# Cecal metabolites in germ-free mice mono-colonized with Bacteroides thetaiotaomicron versus germ-free mice

Germ-free adult male Swiss Webster mice were colonized with a single gut bacterium, Bacteroides thetaiotaomicron, a common human gut commensal known for breaking down dietary and host-derived polysaccharides. Cecal contents were collected four weeks later and compared with germ-free controls. Metabolites were measured by reversed-phase LC-MS in positive mode against a library of authentic standards; names joined by 'or' are isomers that were not resolved.

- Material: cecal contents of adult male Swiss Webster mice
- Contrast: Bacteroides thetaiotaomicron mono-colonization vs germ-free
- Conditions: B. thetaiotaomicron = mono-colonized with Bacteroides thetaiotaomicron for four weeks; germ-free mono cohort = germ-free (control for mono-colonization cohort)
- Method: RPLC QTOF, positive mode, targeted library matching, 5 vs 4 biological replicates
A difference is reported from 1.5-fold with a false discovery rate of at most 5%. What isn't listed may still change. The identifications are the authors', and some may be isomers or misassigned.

Of 116 compounds compared, 24 were higher and 23 lower in “B. thetaiotaomicron” than in “germ-free mono cohort”.

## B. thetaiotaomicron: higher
N-Acetylasparagine: 380×, 5/5 agree; Pentadecanoic acid: 29×, 5/5 agree; Xanthurenic acid: 22×, 5/5 agree; Nicotinamide mononucleotide: 9.5×, 5/5 agree; S-Adenosylhomocysteine: 9.3×, 5/5 agree; CAR 3:0: 6.7×, 5/5 agree; Uracil: 6.6×, 5/5 agree; Spermidine: 6.1×, 5/5 agree; Agmatine: 6×, 5/5 agree; Lumichrome: 5.9×, 5/5 agree; N-Acetylneuraminic acid: 5.7×, 5/5 agree; Urocanic acid: 5.6×, 5/5 agree; N-Acetylputrescine: 5.3×, 5/5 agree; Erythritol or Threitol: 3.6×, 5/5 agree; Nicotinamide: 3.3×, 5/5 agree; 4-Hydroxyphenylacetic acid: 2.9×, 5/5 agree; Adenine: 2.7×, 5/5 agree; Cytosine: 2.3×, 5/5 agree; Allantoin: 2.1×, 5/5 agree; 5-Hydroxylysine: 2.1×, 5/5 agree; Glutamic acid or N-Methyl-aspartic acid: 1.8×, 5/5 agree; Coproporphyrin III: 1.7×, 5/5 agree; Trigonelline: 1.7×, 5/5 agree; Ferulic acid: 1.5×, 5/5 agree.

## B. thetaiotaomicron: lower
Maltotriose or Raffinose: 41×, 5/5 agree; Disaccharide: 33×, 5/5 agree; 3-Hydroxypropionic acid: 22×, 5/5 agree; 1,6-Anhydroglucose: 16×, 5/5 agree; Asparagine: 8.8×, 5/5 agree; Guanosine: 5.5×, 5/5 agree; Hexose phosphate: 5.2×, 5/5 agree; Citrulline: 4.6×, 5/5 agree; Hexosamine: 3.3×, 5/5 agree; Glutamine: 2.8×, 5/5 agree; Serine: 2.8×, 5/5 agree; Uridine: 2.7×, 5/5 agree; Carnitine: 2.7×, 5/5 agree; Histidine: 2.7×, 5/5 agree; Adenosine: 2.3×, 5/5 agree; N-Acetyllysine: 2×, 5/5 agree; 1-Aminocyclopropane-1-carboxylic acid: 1.9×, 5/5 agree; Thymidine: 1.8×, 5/5 agree; N6,N6,N6-Trimethyllysine: 1.7×, 5/5 agree; Pyroglutamic acid: 1.7×, 5/5 agree; Cytidine: 1.7×, 5/5 agree.
CAR 8:0: 1.7×, 5/5 agree; Deoxycarnitine: 1.6×, 5/5 agree.

Oligosaccharides and sugar derivatives (maltotriose or raffinose, disaccharides, 1,6-anhydroglucose, hexose phosphate) fall, in line with this species' extensive glycan-degrading machinery. N-acetylneuraminic acid rises, consistent with its sialidase releasing sialic acid from host glycans. N-acetylasparagine is the largest increase.